# Human MDA cancer cells: single-cell proteome after 24 h fixation at intermediate fixative concentration versus fresh cells

Single human MDA cancer cells fixed for 24 hours at an intermediate fixative concentration (0.3) were compared with fresh, unfixed cells. Fixation cross-links proteins and can reduce their digestion and extraction, so these differences describe recovery after preservation rather than biological regulation.

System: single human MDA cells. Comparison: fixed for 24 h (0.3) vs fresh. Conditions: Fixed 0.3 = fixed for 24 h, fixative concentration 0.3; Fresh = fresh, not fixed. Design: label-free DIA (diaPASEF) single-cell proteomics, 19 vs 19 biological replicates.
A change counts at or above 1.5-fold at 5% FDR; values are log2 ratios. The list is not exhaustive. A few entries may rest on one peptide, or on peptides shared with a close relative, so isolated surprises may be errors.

Of 2215 proteins compared, 2 were higher and 31 lower in “Fixed 0.3” than in “Fresh”.

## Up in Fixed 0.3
- PSME4 (Proteasome activator complex subunit 4)  +1.7, 15/15 agree
- CHMP5 (Charged multivesicular body protein 5)  +0.6, 18/19 agree

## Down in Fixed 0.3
- LLPH (Protein LLP homolog)  -1.5, 13/13 agree
- H4C1 (Histone H4)  -1.4, 18/19 agree
- H3C1/H3-4/H3C15 (Histone H3.1)  -1.3, 19/19 agree
- PTMA (Prothymosin alpha)  -1.1, 18/19 agree
- ANXA5 (Annexin A5)  -1.0, 19/19 agree
- MACROH2A2 (Core histone macro-H2A.2)  -1.0, 10/10 agree
- DBI (Acyl-CoA-binding protein)  -1.0, 19/19 agree
- H2AC11/H2AC7/H2AC12/… (Histone H2A type 1)  -1.0, 19/19 agree
- PTCD3 (Small ribosomal subunit protein mS39)  -0.9, 13/13 agree
- H2AC21 (Histone H2A type 2-B)  -0.8, 18/19 agree
- LDHB (L-lactate dehydrogenase B chain)  -0.8, 18/19 agree
- URB1 (Nucleolar pre-ribosomal-associated protein 1)  -0.8, 13/15 agree
- PAFAH1B2 (Platelet-activating factor acetylhydrolase IB subunit alpha2)  -0.8, 17/18 agree
- GMPR2 (GMP reductase 2)  -0.8, 13/13 agree
- H2BC21 (Histone H2B type 2-E)  -0.8, 18/19 agree
- PGAM1 (Phosphoglycerate mutase 1)  -0.7, 18/19 agree
- PTPMT1 (Phosphatidylglycerophosphatase and protein-tyrosine phosphatase 1)  -0.7, 10/10 agree
- COPG2 (Coatomer subunit gamma-2)  -0.7, 16/18 agree
- ATP5MF (ATP synthase F(0) complex subunit f, mitochondrial)  -0.7, 17/18 agree
- EIF2B2 (Translation initiation factor eIF2B subunit beta)  -0.7, 15/15 agree
- HEATR1 (HEAT repeat-containing protein 1)  -0.6, 12/14 agree
- CTSC (Dipeptidyl peptidase 1)  -0.6, 12/12 agree
- CDC123 (Translation initiation factor eIF2 assembly protein)  -0.6, 15/15 agree
- ABRACL (Costars family protein ABRACL)  -0.6, 15/17 agree
- CST4 (Cystatin-S)  -0.6, 18/19 agree
- PIGR (Polymeric immunoglobulin receptor)  -0.6, 16/17 agree
- RPLP2 (Large ribosomal subunit protein P2)  -0.6, 19/19 agree
- PTDSS1 (Phosphatidylserine synthase 1)  -0.6, 14/16 agree
- CHRAC1 (Chromatin accessibility complex protein 1)  -0.6, 15/18 agree
- GLOD4 (Glyoxalase domain-containing protein 4)  -0.6, 11/12 agree
- ATP5F1E/ATP5F1EP2 (ATP synthase F(1) complex subunit epsilon, mitochondrial)  -0.6, 13/13 agree

Most changes are losses, led by LLPH and the core histones, with macroH2A.2 and prothymosin alpha also reduced; all of these are nuclear, chromatin-associated proteins. Abundant cytosolic proteins such as acyl-CoA-binding protein, annexin A5 and phosphoglycerate mutase 1 are also recovered less well.